chaperonin HSP60, mitochondrial precursor (Tb927.10.6510), Trypanosoma brucei

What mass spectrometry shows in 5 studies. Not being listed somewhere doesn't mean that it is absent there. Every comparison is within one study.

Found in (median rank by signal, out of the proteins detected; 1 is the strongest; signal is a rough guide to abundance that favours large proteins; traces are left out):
  bloodstream form  rank 18 of 3900 (1 study)
  cultured cells  rank 23 of 3600 (3 studies, 16 to 29)

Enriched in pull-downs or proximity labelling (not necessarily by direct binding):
  TbVPS23 pull-down vs untagged control pull-down [anti-GFP pull-downs from cryomilled Trypanosoma brucei cells]: 4.3-fold (n=2)